Caenorhabditis elegans C28H8.3, Uncharacterized helicase C28H8.3

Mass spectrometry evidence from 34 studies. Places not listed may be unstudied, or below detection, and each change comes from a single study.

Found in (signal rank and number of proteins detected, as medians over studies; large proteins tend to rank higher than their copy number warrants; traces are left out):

- young adult  #180 of 3000 (4 studies, 51 to 470)
- gonad  #170 of 2500 (1 study)
- adult worm  #160 of 2100 (1 study)
- whole animal  #240 of 4300 (5 studies, 160 to 380)
- embryo  #180 of 1900 (1 study)
- larva  #230 of 3300 (1 study)
- dauer larva  #260 of 3100 (1 study)
- whole body  #540 of 5100 (9 studies, middle half 420 to 710)
- L4 larva  #470 of 3800 (2 studies, 410 to 530)
- intestine  #390 of 2100 (1 study)
- whole organism  #690 of 3800 (7 studies, 250 to 780)
- germline  #320 of 720 (1 study)
- gravid adult  #870 of 3400 (1 study)
- whole worm  #690 of 1400 (1 study)

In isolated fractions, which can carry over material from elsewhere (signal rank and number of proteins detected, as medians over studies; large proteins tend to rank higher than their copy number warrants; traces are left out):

- whole animal, insoluble fraction  #160 of 3900 (1 study)
- whole animal, polysomes  #250 of 2900 (1 study)
- whole-animal lysate, insoluble fraction  #280 of 2700 (1 study)
- L4 larva, mitochondria  #700 of 5900 (1 study)
- whole-animal lysate, soluble fraction  #750 of 4000 (1 study)

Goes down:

- single whole adult Caenorhabditis elegans worms; adult day 5 vs adult day 1: 1.5× (n=11)
- soluble fraction of lysate from non-synchronized hsp-17 deletion Caenorhabditis elegans heated at 37 °C; added Sip1 vs no added chaperone: 1.6× (n=4)

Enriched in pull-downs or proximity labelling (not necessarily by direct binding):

- immunoprecipitates from wild-type Caenorhabditis elegans at day 5 of adulthood; anti-Lys48-linked polyubiquitin IP vs anti-FLAG control IP: 4.1× (n=3)
- antiserum co-immunoprecipitations from lysate of mixed-stage Caenorhabditis elegans worms; Sip1 pull-down vs pre-immune serum control, at 37 °C: 4× (n=3)
- antiserum co-immunoprecipitations from lysate of mixed-stage Caenorhabditis elegans worms; Hsp16.2 pull-down vs pre-immune serum control, at 37 °C: 4.3× (n=3)

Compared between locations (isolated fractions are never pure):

- Caenorhabditis elegans; gonad vs intestine, single-worm tissue: 2.2× higher (n=6)
- Caenorhabditis elegans; gonad vs intestine, tissue pooled from five worms: 1.5× higher (n=4)
- Caenorhabditis elegans; gonad vs intestine: 6.6× higher (n=3)